## Human uterine fibroid tissue compared with myometrium from fibroid patients

Uterine fibroids (leiomyomas) are benign smooth-muscle tumours of the uterine wall. Most carry driver mutations in MED12 or rearrangements of HMGA2. Here, central fibroid tissue was compared with the surrounding normal uterine smooth muscle (myometrium) from women undergoing hysterectomy or myomectomy. Tissues were snap frozen after surgery and their proteins quantified by isobaric labelling against a common pooled reference.

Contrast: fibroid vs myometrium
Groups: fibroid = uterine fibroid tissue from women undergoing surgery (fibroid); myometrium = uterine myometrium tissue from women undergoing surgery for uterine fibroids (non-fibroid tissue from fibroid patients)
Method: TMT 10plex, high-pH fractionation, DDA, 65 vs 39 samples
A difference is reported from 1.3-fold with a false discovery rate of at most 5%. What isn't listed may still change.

Of 4544 proteins compared, 92 were higher and 82 lower in “fibroid” than in “myometrium”.

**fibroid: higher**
Collagen alpha-1(II) chain (COL2A1) — 3-fold
Collagen alpha-1(III) chain (COL3A1) — 2.1-fold
C-type lectin domain family 11 member A (CLEC11A) — 2.1-fold
Versican core protein (VCAN) — 2-fold
Brain acid soluble protein 1 (BASP1) — 1.9-fold
Telomerase RNA component interacting RNase (TRIR) — 1.9-fold
Cellular retinoic acid-binding protein 2 (CRABP2) — 1.9-fold
Fibronectin type III domain-containing protein 1 (FNDC1) — 1.8-fold
Lysosome-associated membrane glycoprotein 2 (LAMP2) — 1.8-fold
Protein FAM107B (FAM107B) — 1.8-fold
Non-histone chromosomal protein HMG-14 (HMGN1) — 1.7-fold
SPARC-like protein 1 (SPARCL1) — 1.7-fold
High mobility group protein B3 (HMGB3) — 1.7-fold
Collagen alpha-1(V) chain (COL5A1) — 1.7-fold
MARCKS-related protein (MARCKSL1) — 1.7-fold
Stathmin (STMN1) — 1.7-fold
Neuronal migration protein doublecortin (DCX) — 1.7-fold
Small EDRK-rich factor 2 (SERF2) — 1.7-fold
Collagen alpha-2(I) chain (COL1A2) — 1.7-fold
Histone H1.3 (H1-3) — 1.7-fold
Follistatin-related protein 1 (FSTL1) — 1.6-fold
Mortality factor 4-like protein 2 (MORF4L2) — 1.6-fold
SPARC (SPARC) — 1.6-fold
Myristoylated alanine-rich C-kinase substrate (MARCKS) — 1.6-fold
Collagen alpha-1(VII) chain (COL7A1) — 1.6-fold
Soluble scavenger receptor cysteine-rich domain-containing protein SSC5D (SSC5D) — 1.6-fold
Collagen alpha-2(V) chain (COL5A2) — 1.6-fold
Basigin (BSG) — 1.6-fold
Nuclear autoantigenic sperm protein (NASP) — 1.5-fold
Biglycan (BGN) — 1.5-fold
Collagen alpha-1(I) chain (COL1A1) — 1.5-fold
Calumenin (CALU) — 1.5-fold
Serpin H1 (SERPINH1) — 1.5-fold
SUZ RNA-binding domain-containing (SZRD1) — 1.5-fold
Insulin-like growth factor-binding protein 5 (IGFBP5) — 1.5-fold
Leucine-rich repeat-containing protein 59 (LRRC59) — 1.4-fold
Small ubiquitin-related modifier 2 (SUMO2) — 1.4-fold
Lamin-B1 (LMNB1) — 1.4-fold
Reticulocalbin-3 (RCN3) — 1.4-fold
Alpha-1-antitrypsin (SERPINA1) — 1.4-fold
Mitochondrial import receptor subunit TOM7 homolog (TOMM7) — 1.4-fold
Peptidyl-prolyl cis-trans isomerase FKBP7 (FKBP7) — 1.4-fold
Partner of Y14 and mago (PYM1) — 1.4-fold
Peptidyl-prolyl cis-trans isomerase FKBP10 (FKBP10) — 1.4-fold
DNA repair nuclease/redox regulator APEX1 (APEX1) — 1.4-fold
Nucleobindin-1 (NUCB1) — 1.4-fold
Nucleolar and coiled-body phosphoprotein 1 (NOLC1) — 1.4-fold
Heat shock protein 105 kDa (HSPH1) — 1.4-fold
Signal recognition particle 14 kDa protein (SRP14) — 1.4-fold
Hematopoietic lineage cell-specific protein (HCLS1) — 1.4-fold
Translocon-associated protein subunit alpha (SSR1) — 1.4-fold
Trans-Golgi network integral membrane protein 2 (TGOLN2) — 1.4-fold
Drebrin (DBN1) — 1.4-fold
Heterogeneous nuclear ribonucleoprotein A/B (HNRNPAB) — 1.4-fold
Ribosome-binding protein 1 (RRBP1) — 1.4-fold
Far upstream element-binding protein 1 (FUBP1) — 1.4-fold
Adipocyte enhancer-binding protein 1 (AEBP1) — 1.4-fold
DnaJ homolog subfamily C member 8 (DNAJC8) — 1.4-fold
Eukaryotic translation initiation factor 3 subunit J (EIF3J) — 1.4-fold
Ubiquitin carboxyl-terminal hydrolase isozyme L1 (UCHL1) — 1.4-fold
Protein enabled homolog (ENAH) — 1.4-fold
Chromobox protein homolog 1 (CBX1) — 1.4-fold
Interleukin enhancer-binding factor 2 (ILF2) — 1.4-fold
UPF0461 protein C5orf24 (C5orf24) — 1.4-fold
Golgi membrane protein 1 (GOLM1) — 1.4-fold
Reticulocalbin-2 (RCN2) — 1.4-fold
14-3-3 protein theta (YWHAQ) — 1.4-fold
Coactosin-like protein (COTL1) — 1.3-fold
Disks large-associated protein 4 (DLGAP4) — 1.3-fold
Endophilin-A2 (SH3GL1) — 1.3-fold
HBS1-like protein (HBS1L) — 1.3-fold
Mesencephalic astrocyte-derived neurotrophic factor (MANF) — 1.3-fold
Clathrin light chain A (CLTA) — 1.3-fold
Cadherin-11 (CDH11) — 1.3-fold
Coiled-coil domain-containing protein 124 (CCDC124) — 1.3-fold
Surfeit locus protein 6 (SURF6) — 1.3-fold
Endothelial differentiation-related factor 1 (EDF1) — 1.3-fold
Splicing factor, proline- and glutamine-rich (SFPQ) — 1.3-fold
Small ribosomal subunit protein eS21 (RPS21) — 1.3-fold
Chromobox protein homolog 3 (CBX3) — 1.3-fold
Heterogeneous nuclear ribonucleoprotein A1 (HNRNPA1) — 1.3-fold
NPC intracellular cholesterol transporter 2 (NPC2) — 1.3-fold
RNA-binding protein FUS (FUS) — 1.3-fold
Nucleobindin-2 (NUCB2) — 1.3-fold
RNA-binding protein 8A (RBM8A) — 1.3-fold
Hepatoma-derived growth factor (HDGF) — 1.3-fold
Survival of motor neuron-related-splicing factor 30 (SMNDC1) — 1.3-fold
DnaJ homolog subfamily C member 9 (DNAJC9) — 1.3-fold
Y-box-binding protein 3 (YBX3) — 1.3-fold
Splicing factor 3B subunit 6 (SF3B6) — 1.3-fold
rRNA 2'-O-methyltransferase fibrillarin (FBL) — 1.3-fold
Ena/VASP-like protein (EVL) — 1.3-fold

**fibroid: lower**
Mast cell carboxypeptidase A (CPA3) — 2.3-fold
All-trans-retinol dehydrogenase [NAD(+)] ADH1B (ADH1B) — 1.9-fold
Keratin, type II cytoskeletal 8 (KRT8) — 1.9-fold
Inter-alpha-trypsin inhibitor heavy chain H5 (ITIH5) — 1.8-fold
Serum amyloid P-component (APCS) — 1.8-fold
Chymase (CMA1) — 1.8-fold
Sushi domain-containing protein 2 (SUSD2) — 1.7-fold
Laminin subunit alpha-5 (LAMA5) — 1.7-fold
Laminin subunit beta-2 (LAMB2) — 1.6-fold
Gamma-synuclein (SNCG) — 1.6-fold
Keratin, type I cytoskeletal 19 (KRT19) — 1.6-fold
Neuronal growth regulator 1 (NEGR1) — 1.6-fold
Cathepsin G (CTSG) — 1.6-fold
Annexin A1 (ANXA1) — 1.6-fold
Aldehyde dehydrogenase 1A1 (ALDH1A1) — 1.6-fold
Integrin alpha-3 (ITGA3) — 1.6-fold
Cadherin-13 (CDH13) — 1.6-fold
Glutathione peroxidase 3 (GPX3) — 1.6-fold
Actin-binding LIM protein 1 (ABLIM1) — 1.6-fold
Nephronectin (NPNT) — 1.5-fold
Lactadherin (MFGE8) — 1.5-fold
Pirin (PIR) — 1.5-fold
Platelet endothelial cell adhesion molecule (PECAM1) — 1.5-fold
Tryptase alpha/beta-1 (TPSAB1) — 1.5-fold
Caveolae-associated protein 2 (CAVIN2) — 1.5-fold
Metalloproteinase inhibitor 3 (TIMP3) — 1.5-fold
Sepiapterin reductase (SPR) — 1.5-fold
Plasma membrane ascorbate-dependent reductase CYBRD1 (CYBRD1) — 1.5-fold
Ras-interacting protein 1 (RASIP1) — 1.5-fold
Sulfotransferase 1A4 (SULT1A4) — 1.5-fold
Papilin (PAPLN) — 1.5-fold
Amine oxidase [copper-containing] 3 (AOC3) — 1.5-fold
Tenascin-X (TNXB) — 1.5-fold
Integrin beta-4 (ITGB4) — 1.5-fold
ADP/ATP translocase 1 (SLC25A4) — 1.5-fold
cAMP-dependent protein kinase catalytic subunit alpha (PRKACA) — 1.5-fold
Sorbin and SH3 domain-containing protein 2 (SORBS2) — 1.5-fold
WW domain-binding protein 2 (WBP2) — 1.4-fold
Leukocyte elastase inhibitor (SERPINB1) — 1.4-fold
Argininosuccinate synthase (ASS1) — 1.4-fold
Basement membrane-specific heparan sulfate proteoglycan core protein (HSPG2) — 1.4-fold
Chloride intracellular channel protein 2 (CLIC2) — 1.4-fold
Septin-10 (SEPTIN10) — 1.4-fold
Filamin-A (FLNA) — 1.4-fold
Basal cell adhesion molecule (BCAM) — 1.4-fold
Rho GTPase-activating protein 17 (ARHGAP17) — 1.4-fold
Aspartyl aminopeptidase (DNPEP) — 1.4-fold
Myocardial zonula adherens protein (MYZAP) — 1.4-fold
Tubulointerstitial nephritis antigen-like (TINAGL1) — 1.4-fold
EMILIN-2 (EMILIN2) — 1.4-fold
Transcription elongation factor SPT5 (SUPT5H) — 1.4-fold
55 kDa erythrocyte membrane protein (MPP1) — 1.4-fold
Guanine nucleotide-binding protein G(s) subunit alpha isoforms XLas (GNAS) — 1.4-fold
Spectrin alpha chain, non-erythrocytic 1 (SPTAN1) — 1.4-fold
2-oxoglutarate dehydrogenase complex component E1 (OGDH) — 1.4-fold
Protein diaphanous homolog 2 (DIAPH2) — 1.4-fold
Myelin expression factor 2 (MYEF2) — 1.4-fold
Procollagen C-endopeptidase enhancer 1 (PCOLCE) — 1.4-fold
Spectrin beta chain, non-erythrocytic 1 (SPTBN1) — 1.4-fold
MICOS complex subunit MIC13 (MICOS13) — 1.4-fold
Ras-related protein Rab-14 (RAB14) — 1.4-fold
GRB2-associated-binding protein 1 (GAB1) — 1.4-fold
CD81 antigen (CD81) — 1.4-fold
Protein NDRG1 (NDRG1) — 1.4-fold
Galectin-3 (LGALS3) — 1.4-fold
Extracellular superoxide dismutase [Cu-Zn] (SOD3) — 1.4-fold
Glucocorticoid receptor (NR3C1) — 1.4-fold
Collagen alpha-1(XVIII) chain (COL18A1) — 1.4-fold
Caveolae-associated protein 1 (CAVIN1) — 1.4-fold
Complement decay-accelerating factor (CD55) — 1.4-fold
Twinfilin-1 (TWF1) — 1.3-fold
Ankyrin repeat and KH domain-containing protein 1 (ANKHD1) — 1.3-fold
Unconventional myosin-Ic (MYO1C) — 1.3-fold
Synaptotagmin-like protein 4 (SYTL4) — 1.3-fold
EH domain-containing protein 4 (EHD4) — 1.3-fold
GTPase IMAP family member 4 (GIMAP4) — 1.3-fold
Myoferlin (MYOF) — 1.3-fold
Glutathione hydrolase 5 proenzyme (GGT5) — 1.3-fold
Platelet-derived growth factor receptor beta (PDGFRB) — 1.3-fold
EH domain-containing protein 2 (EHD2) — 1.3-fold
DnaJ homolog subfamily B member 4 (DNAJB4) — 1.3-fold
Gamma-adducin (ADD3) — 1.3-fold

Fibroid tissue is richer in extracellular matrix: collagens I, III and V, versican, SPARC and FSTL1 are higher, consistent with the fibrotic matrix typical of these tumours. Mast-cell proteases (CPA3, chymase, tryptase, cathepsin G) and endothelial proteins (PECAM1, RASIP1, CAVIN2) are lower, suggesting fewer mast cells and vessels per amount of tissue. The lower simple-epithelial keratins KRT8 and KRT19 may reflect some endometrial or other epithelial cells in the myometrium samples, and fibroids vary by driver mutation, so individual tumours differ in how strongly they show these changes.